## Protein changes in human NGN2-induced neurons at day 40 compared with their parental iPSCs [1-304 of 2434]

Human iPSCs were compared with excitatory neurons made from them by inducible NGN2 expression and grown for 40 days without glia. By this stage the neurons have formed functional excitatory synapses and fire spontaneously.

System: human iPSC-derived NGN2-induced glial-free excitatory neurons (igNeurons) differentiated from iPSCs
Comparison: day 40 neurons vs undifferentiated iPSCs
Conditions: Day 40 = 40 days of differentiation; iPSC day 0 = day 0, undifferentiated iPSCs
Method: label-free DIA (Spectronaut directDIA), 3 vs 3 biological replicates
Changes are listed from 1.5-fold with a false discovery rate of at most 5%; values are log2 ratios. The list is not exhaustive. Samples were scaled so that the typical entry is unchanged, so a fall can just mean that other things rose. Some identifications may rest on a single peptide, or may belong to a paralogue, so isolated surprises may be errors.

Of 3124 proteins tested, 1234 were higher and 1200 lower in “Day 40” than in “iPSC day 0”.

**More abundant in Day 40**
Gene name,Accession,Name,Log2 ratio,Consistent replicates
NRCAM,Q92823,Neuronal cell adhesion molecule,+12.6,3/3
PRPH,P41219,Peripherin,+11.7,3/3
NEFL,P07196,Neurofilament light polypeptide,+11.1,3/3
PSD3,Q9NYI0,PH and SEC7 domain-containing protein 3,+9.4,3/3
MTCL3,Q5TF21,Microtubule cross-linking factor 3,+8.7,3/3
PLPPR3,Q6T4P5,Phospholipid phosphatase-related protein type 3,+8.7,3/3
TMOD2,Q9NZR1,Tropomodulin-2,+8.6,3/3
CNTN1,Q12860,Contactin-1,+8.0,3/3
GAP43,P17677,Neuromodulin,+8.0,3/3
CPE,P16870,Carboxypeptidase E,+8.0,3/3
SNAP25,P60880,Synaptosomal-associated protein 25,+7.9,3/3
SNCG,O76070,Gamma-synuclein,+7.9,3/3
INA,Q16352,Alpha-internexin,+7.6,3/3
SYP,P08247,Synaptophysin,+7.5,3/3
PRKCE,Q02156,Protein kinase C epsilon type,+7.5,3/3
EVL,Q9UI08,Ena/VASP-like protein,+7.4,3/3
EDIL3,O43854,EGF-like repeat and discoidin I-like domain-containing protein 3,+7.2,3/3
NCAM1,P13591,Neural cell adhesion molecule 1,+7.2,3/3
WDR47,O94967,WD repeat-containing protein 47,+7.2,3/3
ATP1A3,P13637,Sodium/potassium-transporting ATPase subunit alpha-3,+7.2,3/3
EML2,O95834,Echinoderm microtubule-associated protein-like 2,+7.1,3/3
NEGR1,Q7Z3B1,Neuronal growth regulator 1,+7.0,3/3
RTN1,Q16799,Reticulon-1,+7.0,3/3
VGF,O15240,Neurosecretory protein VGF,+7.0,3/3
GSTM3,P21266,Glutathione S-transferase Mu 3,+6.9,3/3
DCX,O43602,Neuronal migration protein doublecortin,+6.7,3/3
SYT7,O43581,Synaptotagmin-7,+6.6,3/3
EPB41L3,Q9Y2J2,Band 4.1-like protein 3,+6.6,3/3
SNAP91,O60641,Clathrin coat assembly protein AP180,+6.5,3/3
ALDH5A1,P51649,"Succinate-semialdehyde dehydrogenase, mitochondrial",+6.5,3/3
GPM6A,P51674,Neuronal membrane glycoprotein M6-a,+6.5,3/3
SYNGR3,O43761,Synaptogyrin-3,+6.5,3/3
MCAM,P43121,Cell surface glycoprotein MUC18,+6.5,3/3
L1CAM,P32004,Neural cell adhesion molecule L1,+6.4,3/3
NEFM,P07197,Neurofilament medium polypeptide,+6.3,3/3
GPRIN1,Q7Z2K8,G protein-regulated inducer of neurite outgrowth 1,+6.3,3/3
TAGLN3,Q9UI15,Transgelin-3,+6.3,3/3
DCLK1,O15075,Serine/threonine-protein kinase DCLK1,+6.2,3/3
GNAI1,P63096,Guanine nucleotide-binding protein G(i) subunit alpha-1,+6.2,3/3
CEND1,Q8N111,Cell cycle exit and neuronal differentiation protein 1,+6.2,3/3
GPC2,Q8N158,Glypican-2,+6.1,3/3
SYN1,P17600,Synapsin-1,+6.1,3/3
HSPA12A,O43301,Heat shock 70 kDa protein 12A,+6.0,3/3
MYO5A,Q9Y4I1,Unconventional myosin-Va,+6.0,3/3
NCAM2,O15394,Neural cell adhesion molecule 2,+5.9,3/3
GNAO1,P09471,Guanine nucleotide-binding protein G(o) subunit alpha,+5.9,3/3
MAP6,Q96JE9,Microtubule-associated protein 6,+5.8,3/3
RBP1,P09455,Retinol-binding protein 1,+5.8,3/3
SYT1,P21579,Synaptotagmin-1,+5.8,3/3
STXBP1,P61764,Syntaxin-binding protein 1,+5.8,3/3
MAPRE3,Q9UPY8,Microtubule-associated protein RP/EB family member 3,+5.7,3/3
RAB3C,Q96E17,Ras-related protein Rab-3C,+5.6,3/3
DNAJC5,Q9H3Z4,DnaJ homolog subfamily C member 5,+5.6,3/3
GPSM1,Q86YR5,G-protein-signaling modulator 1,+5.6,3/3
SYN3,O14994,Synapsin-3,+5.5,3/3
ENO2,P09104,Gamma-enolase,+5.5,3/3
ATP2B4,P23634,Plasma membrane calcium-transporting ATPase 4,+5.5,3/3
SYN2,Q92777,Synapsin-2,+5.5,3/3
MAP2,P11137,Microtubule-associated protein 2,+5.5,3/3
CADPS,Q9ULU8,Calcium-dependent secretion activator 1,+5.4,3/3
PGAP1,Q75T13,GPI inositol-deacylase,+5.4,3/3
TUBB3,Q13509,Tubulin beta-3 chain,+5.3,3/3
PLXNA4,Q9HCM2,Plexin-A4,+5.2,3/3
RAB6B,Q9NRW1,Ras-related protein Rab-6B,+5.2,3/3
TUBB4A,P04350,Tubulin beta-4A chain,+5.2,3/3
RUFY3,Q7L099,Protein RUFY3,+5.2,3/3
PPP3CC,P48454,Serine/threonine-protein phosphatase 2B catalytic subunit gamma isoform,+5.2,3/3
DYNC1I1,O14576,Cytoplasmic dynein 1 intermediate chain 1,+5.1,3/3
MMAA,Q8IVH4,"Methylmalonic aciduria type A protein, mitochondrial",+5.1,3/3
KBTBD11,O94819,Kelch repeat and BTB domain-containing protein 11,+5.0,3/3
PPM1E,Q8WY54,Protein phosphatase 1E,+5.0,3/3
CNTNAP1,P78357,Contactin-associated protein 1,+5.0,3/3
ATP1B1,P05026,Sodium/potassium-transporting ATPase subunit beta-1,+5.0,3/3
ANK2,Q01484,Ankyrin-2,+5.0,3/3
CTNND2,Q9UQB3,Catenin delta-2,+4.9,3/3
STX1B,P61266,Syntaxin-1B,+4.9,3/3

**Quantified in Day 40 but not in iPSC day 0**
Gene,Accession,Protein,Replicates detected
MAPT,P10636,Microtubule-associated protein tau,3/3
ELAVL3,Q14576,ELAV-like protein 3,3/3
RHOB,P62745,Rho-related GTP-binding protein RhoB,3/3
PHYHIPL,Q96FC7,Phytanoyl-CoA hydroxylase-interacting protein-like,3/3
NEFH,P12036,Neurofilament heavy polypeptide,3/3
SCAMP5,Q8TAC9,Secretory carrier-associated membrane protein 5,3/3
GPRIN3,Q6ZVF9,G protein-regulated inducer of neurite outgrowth 3,3/3
PLPPR1,Q8TBJ4,Phospholipid phosphatase-related protein type 1,3/3
SYNJ1,O43426,Synaptojanin-1,3/3
P2RX3,P56373,P2X purinoceptor 3,3/3
NAPB,Q9H115,Beta-soluble NSF attachment protein,3/3
SULT4A1,Q9BR01,Sulfotransferase 4A1,3/3
LY6H,O94772,Lymphocyte antigen 6H,3/3
SEPTIN5,Q99719,Septin-5,3/3
ATL1,Q8WXF7,Atlastin-1,3/3
APBA1,Q02410,Amyloid-beta A4 precursor protein-binding family A member 1,3/3
CNTNAP5,Q8WYK1,Contactin-associated protein-like 5,3/3
CADM2,Q8N3J6,Cell adhesion molecule 2,3/3
REEP1,Q9H902,Receptor expression-enhancing protein 1,3/3
SLC17A6,Q9P2U8,Vesicular glutamate transporter 2,3/3
PLCB1,Q9NQ66,"1-phosphatidylinositol 4,5-bisphosphate phosphodiesterase beta-1",3/3
NAP1L5,Q96NT1,Nucleosome assembly protein 1-like 5,3/3
SPOCK1,Q08629,Testican-1,3/3
NRXN2,Q9P2S2,Neurexin-2,3/3
RAB33A,Q14088,Ras-related protein Rab-33A,3/3
TRPV2,Q9Y5S1,Transient receptor potential cation channel subfamily V member 2,3/3
SLC18A3,Q16572,Vesicular acetylcholine transporter,3/3
CDH10,Q9Y6N8,Cadherin-10,3/3
HDGFL3,Q9Y3E1,Hepatoma-derived growth factor-related protein 3,3/3
CHAT,P28329,Choline O-acetyltransferase,3/3
GDPD1,Q8N9F7,Lysophospholipase D GDPD1,3/3
DPP6,P42658,A-type potassium channel modulatory protein DPP6,3/3
SMPD3,Q9NY59,Sphingomyelin phosphodiesterase 3,3/3
STMN2,Q93045,Stathmin-2,3/3
CAMK2A,Q9UQM7,Calcium/calmodulin-dependent protein kinase type II subunit alpha,3/3
HPCAL1,P37235,Hippocalcin-like protein 1,3/3
SV2C,Q496J9,Synaptic vesicle glycoprotein 2C,3/3
TOM1L2,Q6ZVM7,TOM1-like protein 2,3/3
SDSL,Q96GA7,Serine dehydratase-like,3/3
CD36,P16671,Platelet glycoprotein 4,3/3
ACTR1B,P42025,Beta-centractin,3/3
GRIP1,Q9Y3R0,Glutamate receptor-interacting protein 1,3/3
SYT3,Q9BQG1,Synaptotagmin-3,3/3
PCDH9,Q9HC56,Protocadherin-9,3/3
ISLR2,Q6UXK2,Immunoglobulin superfamily containing leucine-rich repeat protein 2,3/3
TMOD1,P28289,Tropomodulin-1,3/3
CDH13,P55290,Cadherin-13,3/3
HID1,Q8IV36,Protein HID1,3/3
PTGR3,Q8N4Q0,Prostaglandin reductase 3,3/3
BRINP3,Q76B58,BMP/retinoic acid-inducible neural-specific protein 3,3/3
NRXN1,Q9ULB1,Neurexin-1,3/3
ME3,Q16798,"NADP-dependent malic enzyme, mitochondrial",3/3
PRRT2,Q7Z6L0,Proline-rich transmembrane protein 2,3/3
IGLON5,A6NGN9,IgLON family member 5,3/3
GRIA2,P42262,Glutamate receptor 2,3/3
SV2B,Q7L1I2,Synaptic vesicle glycoprotein 2B,3/3
DYNLT3,P51808,Dynein light chain Tctex-type 3,3/3
SRR,Q9GZT4,Serine racemase,3/3
SNPH,O15079,Syntaphilin,3/3
FSD1L,Q9BXM9,FSD1-like protein,3/3
SPOCK3,Q9BQ16,Testican-3,3/3
CDKN2D,P55273,Cyclin-dependent kinase 4 inhibitor D,3/3
PHF24,Q9UPV7,PHD finger protein 24,3/3
TH,P07101,Tyrosine 3-monooxygenase,3/3
CNTFR,P26992,Ciliary neurotrophic factor receptor subunit alpha,3/3
ATP8A2,Q9NTI2,Phospholipid-transporting ATPase IB,3/3
ELAPOR2,A8MWY0,Endosome/lysosome-associated apoptosis and autophagy regulator family member 2,3/3
TMEFF2,Q9UIK5,Tomoregulin-2,3/3
CDH7,Q9ULB5,Cadherin-7,3/3
PDE2A,O00408,"cGMP-dependent 3',5'-cyclic phosphodiesterase",3/3
NGFR,P08138,Tumor necrosis factor receptor superfamily member 16,3/3
CORO2B,Q9UQ03,Coronin-2B,3/3
TMEM63B,Q5T3F8,Mechanosensitive cation channel TMEM63B,3/3
ABLIM2,Q6H8Q1,Actin-binding LIM protein 2,3/3
THSD7A,Q9UPZ6,Thrombospondin type-1 domain-containing protein 7A,3/3
GPR155,Q7Z3F1,Lysosomal cholesterol signaling protein,3/3

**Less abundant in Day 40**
Symbol,Accession,Description,Log2 ratio,Consistent replicates
L1TD1,Q5T7N2,LINE-1 type transposase domain-containing protein 1,-13.1,2/2
MCM2,P49736,DNA replication licensing factor MCM2,-12.2,2/2
DPPA4,Q7L190,Developmental pluripotency-associated protein 4,-11.5,2/2
MCM3,P25205,DNA replication licensing factor MCM3,-9.2,2/2
LYAR,Q9NX58,Cell growth-regulating nucleolar protein,-8.7,2/2
SERPINH1,P50454,Serpin H1,-6.8,3/3
TSR1,Q2NL82,Pre-rRNA-processing protein TSR1 homolog,-6.6,3/3
HMOX1,P09601,Heme oxygenase 1,-6.4,2/2
S100A11,P31949,Protein S100-A11,-6.4,3/3
FLNA,P21333,Filamin-A,-6.2,2/2
PLS3,P13797,Plastin-3,-6.2,2/2
MCM4,P33991,DNA replication licensing factor MCM4,-5.9,2/2
PLCB3,Q01970,"1-phosphatidylinositol 4,5-bisphosphate phosphodiesterase beta-3",-5.3,2/2
RRP1B,Q14684,Ribosomal RNA processing protein 1 homolog B,-5.3,2/2
MCMBP,Q9BTE3,Mini-chromosome maintenance complex-binding protein,-5.3,2/2
RCC2,Q9P258,Protein RCC2,-5.2,3/3
PHGDH,O43175,D-3-phosphoglycerate dehydrogenase,-5.1,3/3
RBPMS,Q93062,RNA-binding protein with multiple splicing,-4.9,2/2
ANP32E,Q9BTT0,Acidic leucine-rich nuclear phosphoprotein 32 family member E,-4.9,3/3
PPWD1,Q96BP3,Peptidylprolyl isomerase domain and WD repeat-containing protein 1,-4.9,2/2
CAD,P27708,Multifunctional protein CAD,-4.7,3/3
LIN28A,Q9H9Z2,Protein lin-28 homolog A,-4.7,3/3
HEATR1,Q9H583,HEAT repeat-containing protein 1,-4.6,3/3
NHERF1,O14745,Na(+)/H(+) exchange regulatory cofactor NHE-RF1,-4.6,2/2
PCNA,P12004,Proliferating cell nuclear antigen,-4.5,3/3
KPNA2,P52292,Importin subunit alpha-1,-4.5,3/3
POLD1,P28340,DNA polymerase delta catalytic subunit,-4.3,2/2
MTREX,P42285,Exosome RNA helicase MTR4,-4.3,3/3
PSAT1,Q9Y617,Phosphoserine aminotransferase,-4.3,3/3
NAT10,Q9H0A0,RNA cytidine acetyltransferase,-4.3,3/3
SCD,O00767,Stearoyl-CoA desaturase,-4.3,3/3
TRIP6,Q15654,Thyroid receptor-interacting protein 6,-4.2,2/2
PWP1,Q13610,Periodic tryptophan protein 1 homolog,-4.2,3/3
BYSL,Q13895,Bystin,-4.2,2/2
NUP37,Q8NFH4,Nucleoporin Nup37,-4.2,2/2
GPT2,Q8TD30,Alanine aminotransferase 2,-4.2,3/3
ACIN1,Q9UKV3,Apoptotic chromatin condensation inducer in the nucleus,-4.1,3/3
MSH6,P52701,DNA mismatch repair protein Msh6,-4.1,3/3
TXLNG,Q9NUQ3,Gamma-taxilin,-4.1,3/3
SMARCAD1,Q9H4L7,SWI/SNF-related matrix-associated actin-dependent regulator of chromatin subfamily A containing DEAD/H box 1,-4.1,2/2
NOC2L,Q9Y3T9,Nucleolar complex protein 2 homolog,-4.1,2/2
NSUN5,Q96P11,28S rRNA (cytosine-C(5))-methyltransferase,-4.1,2/2
UGDH,O60701,UDP-glucose 6-dehydrogenase,-4.1,3/3
TCEA1,P23193,Transcription elongation factor A protein 1,-4.1,3/3
CLIC4,Q9Y696,Chloride intracellular channel protein 4,-4.1,3/3
AASS,Q9UDR5,"Alpha-aminoadipic semialdehyde synthase, mitochondrial",-4.0,3/3
IPO4,Q8TEX9,Importin-4,-4.0,3/3
CWC27,Q6UX04,Spliceosome-associated protein CWC27 homolog,-4.0,3/3
SUPT6H,Q7KZ85,Transcription elongation factor SPT6,-4.0,3/3
RRP12,Q5JTH9,RRP12-like protein,-4.0,3/3
LRBA,P50851,Lipopolysaccharide-responsive and beige-like anchor protein,-3.9,2/2
RRM1,P23921,Ribonucleoside-diphosphate reductase large subunit,-3.9,3/3
PTBP1,P26599,Polypyrimidine tract-binding protein 1,-3.9,3/3
NMD3,Q96D46,60S ribosomal export protein NMD3,-3.9,2/2
SRRM2,Q9UQ35,Serine/arginine repetitive matrix protein 2,-3.8,3/3
RPL23A,P62750,Large ribosomal subunit protein uL23,-3.8,3/3
UROD,P06132,Uroporphyrinogen decarboxylase,-3.8,3/3
CDC123,O75794,Translation initiation factor eIF2 assembly protein,-3.8,3/3
PARP1,P09874,Poly [ADP-ribose] polymerase 1,-3.8,3/3
MSH2,P43246,DNA mismatch repair protein Msh2,-3.8,3/3
DNMT1,P26358,DNA (cytosine-5)-methyltransferase 1,-3.8,2/2
GRWD1,Q9BQ67,Glutamate-rich WD repeat-containing protein 1,-3.7,3/3
NCL,P19338,Nucleolin,-3.7,3/3
PCM1,Q15154,Pericentriolar material 1 protein,-3.7,3/3
UCK2,Q9BZX2,Uridine-cytidine kinase 2,-3.7,3/3
DEK,P35659,Protein DEK,-3.6,3/3
SLC1A5,Q15758,Neutral amino acid transporter B(0),-3.6,3/3
CYP2S1,Q96SQ9,Cytochrome P450 2S1,-3.6,3/3
APOE,P02649,Apolipoprotein E,-3.6,3/3
GFPT2,O94808,Glutamine--fructose-6-phosphate aminotransferase [isomerizing] 2,-3.6,2/2
ABCF1,Q8NE71,ATP-binding cassette sub-family F member 1,-3.6,3/3
MYBBP1A,Q9BQG0,Myb-binding protein 1A,-3.6,3/3
BCL9,O00512,B-cell CLL/lymphoma 9 protein,-3.6,3/3
ZMYM2,Q9UBW7,Zinc finger MYM-type protein 2,-3.6,3/3
ANXA3,P12429,Annexin A3,-3.6,3/3
PDS5A,Q29RF7,Sister chromatid cohesion protein PDS5 homolog A,-3.5,3/3

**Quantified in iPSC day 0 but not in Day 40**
Gene,Accession,Description,Replicates detected
MCM5,P33992,DNA replication licensing factor MCM5,3/3
UBTF,P17480,Nucleolar transcription factor 1,3/3
SLC7A3,Q8WY07,Cationic amino acid transporter 3,3/3
ADI1,Q9BV57,Acireductone dioxygenase,3/3
STK26,Q9P289,Serine/threonine-protein kinase 26,3/3
VRTN,Q9H8Y1,Vertnin,3/3
NOLC1,Q14978,Nucleolar and coiled-body phosphoprotein 1,3/3
EMG1,Q92979,Ribosomal RNA small subunit methyltransferase NEP1,3/3
PLK1,P53350,Serine/threonine-protein kinase PLK1,3/3
FKBP10,Q96AY3,Peptidyl-prolyl cis-trans isomerase FKBP10,3/3
PDLIM7,Q9NR12,PDZ and LIM domain protein 7,3/3
BDH2,Q9BUT1,Dehydrogenase/reductase SDR family member 6,3/3
CSRP2,Q16527,Cysteine and glycine-rich protein 2,3/3
PRIM2,P49643,DNA primase large subunit,3/3
CALD1,Q05682,Caldesmon,3/3
SMARCC1,Q92922,SWI/SNF complex subunit SMARCC1,3/3
NELFA,Q9H3P2,Negative elongation factor A,3/3
DIMT1,Q9UNQ2,Dimethyladenosine transferase,3/3
RFC2,P35250,Replication factor C subunit 2,3/3
ESRP1,Q6NXG1,Epithelial splicing regulatory protein 1,3/3
NCAPH,Q15003,Condensin complex subunit 2,3/3
FABP7,O15540,"Fatty acid-binding protein, brain",3/3
DSG2,Q14126,Desmoglein-2,3/3
RFC5,P40937,Replication factor C subunit 5,3/3
CEBPZ,Q03701,CCAAT/enhancer-binding protein zeta,3/3
CHEK1,O14757,Serine/threonine-protein kinase Chk1,3/3
CPVL,Q9H3G5,Probable serine carboxypeptidase CPVL,3/3
KEAP1,Q14145,Kelch-like ECH-associated protein 1,3/3
MYO1E,Q12965,Unconventional myosin-Ie,3/3
ZNF326,Q5BKZ1,DBIRD complex subunit ZNF326,3/3
TYMS,P04818,Thymidylate synthase,3/3
IRF3,Q14653,Interferon regulatory factor 3,3/3
MAN2A1,Q16706,Alpha-mannosidase 2,3/3
SLC38A2,Q96QD8,Sodium-coupled neutral amino acid symporter 2,3/3
MAD2L1,Q13257,Mitotic spindle assembly checkpoint protein MAD2A,3/3
BEND3,Q5T5X7,BEN domain-containing protein 3,3/3
CHTF18,Q8WVB6,Chromosome transmission fidelity protein 18 homolog,3/3
DDX47,Q9H0S4,Probable ATP-dependent RNA helicase DDX47,3/3
SLX9,Q9NSI2,Ribosome biogenesis protein SLX9 homolog,3/3
PNN,Q9H307,Pinin,3/3
CBX2,Q14781,Chromobox protein homolog 2,3/3
CAPG,P40121,Macrophage-capping protein,3/3
NUDT1,P36639,Oxidized purine nucleoside triphosphate hydrolase,3/3
WDR4,P57081,tRNA (guanine-N(7)-)-methyltransferase non-catalytic subunit WDR4,3/3
CTDP1,Q9Y5B0,RNA polymerase II subunit A C-terminal domain phosphatase,3/3
NOP16,Q9Y3C1,Nucleolar protein 16,3/3
NACC1,Q96RE7,Nucleus accumbens-associated protein 1,3/3
TOX4,O94842,TOX high mobility group box family member 4,3/3
ZWILCH,Q9H900,Protein zwilch homolog,3/3
TACC3,Q9Y6A5,Transforming acidic coiled-coil-containing protein 3,3/3
KIF11,P52732,Kinesin-like protein KIF11,3/3
AURKB,Q96GD4,Aurora kinase B,3/3
LSR,Q86X29,Lipolysis-stimulated lipoprotein receptor,3/3
CDK12,Q9NYV4,Cyclin-dependent kinase 12,3/3
ERLIN1,O75477,Erlin-1,3/3
RAB34,Q9BZG1,Ras-related protein Rab-34,3/3
FHL2,Q14192,Four and a half LIM domains protein 2,3/3
ORC2,Q13416,Origin recognition complex subunit 2,3/3
POLA1,P09884,DNA polymerase alpha catalytic subunit,3/3
MBD3,O95983,Methyl-CpG-binding domain protein 3,3/3
RAVER1,Q8IY67,Ribonucleoprotein PTB-binding 1,3/3
PAF1,Q8N7H5,RNA polymerase II-associated factor 1 homolog,3/3
RNASEH2A,O75792,Ribonuclease H2 subunit A,3/3
KIF2C,Q99661,Kinesin-like protein KIF2C,3/3
PIAS4,Q8N2W9,E3 SUMO-protein ligase PIAS4,3/3
POLR1C,O15160,DNA-directed RNA polymerases I and III subunit RPAC1,3/3
AIF1L,Q9BQI0,Allograft inflammatory factor 1-like,3/3
RCOR2,Q8IZ40,REST corepressor 2,3/3
DDX52,Q9Y2R4,Probable ATP-dependent RNA helicase DDX52,3/3
DLGAP5,Q15398,Disks large-associated protein 5,3/3
IQGAP2,Q13576,Ras GTPase-activating-like protein IQGAP2,3/3
LIMA1,Q9UHB6,LIM domain and actin-binding protein 1,3/3
ORC5,O43913,Origin recognition complex subunit 5,3/3
RCL1,Q9Y2P8,RNA 3'-terminal phosphate cyclase-like protein,3/3
WASF2,Q9Y6W5,Actin-binding protein WASF2,3/3
MAP7,Q14244,Ensconsin,3/3

Synaptic proteins (SNAP25, synaptophysin, synaptotagmin-7, AP180, synaptojanin-1), neurofilaments, NRCAM and GAP43 are far higher in the mature neurons, and tau and neurofilament heavy chain are detected only there. Peripherin and the P2X3 receptor, markers of peripheral sensory neurons, are also among the strongest gains, suggesting that part of the culture takes on a sensory-like rather than purely cortical identity. Pluripotency proteins (L1TD1, DPPA4, LIN28A), DNA replication factors (MCM2 to MCM5, PCNA, DNA polymerase delta) and ribosome biogenesis proteins fall steeply, consistent with post-mitotic cells. Serine synthesis enzymes PHGDH and PSAT1, which are high in stem cells, also drop sharply.